**5576078 (Actin-related protein 3) in Aedes aegypti**

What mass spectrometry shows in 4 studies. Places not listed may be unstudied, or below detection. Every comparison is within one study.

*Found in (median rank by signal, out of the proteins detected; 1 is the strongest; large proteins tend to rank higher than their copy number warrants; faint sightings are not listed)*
midgut: no. 590 of 2900 (1 study)
Aag-2 cells: no. 440 of 1400 (1 study)
Aag-2 cells (Aedes aegypti with Chikungunya virus): no. 450 of 1300 (1 study)
larva: no. 580 of 860 (1 study)
testis (Aedes aegypti with Wolbachia pipientis): no. 1400 of 2400 (1 study)

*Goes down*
10 mM hemin for 24 h vs untreated [whole fourth-instar larvae of Aedes aegypti Rockefeller strain]: quantified only in Larvae control (n=3)